Title: chromosome 4 open reading frame 54 (C4orf54), Sus scrofa [ENSSSCP00000074774.1]

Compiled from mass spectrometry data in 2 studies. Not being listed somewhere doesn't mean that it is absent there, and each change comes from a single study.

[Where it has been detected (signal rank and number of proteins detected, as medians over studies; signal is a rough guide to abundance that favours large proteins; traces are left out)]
• skeletal muscle	#1400 of 3000 (1 study)
• longissimus dorsi muscle	#2800 of 5100 (1 study)

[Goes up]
• 6 months vs 0 months old, large-body Lijiang pigs [longissimus dorsi muscle of large-body Lijiang pigs]: 3.2-fold (n=3)

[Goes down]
• Duchenne muscular dystrophy model (DMD exon 52 deletion) vs wild type [skeletal muscle (tibialis cranialis) of 3.5-month-old pigs]: 1.6-fold (n=3)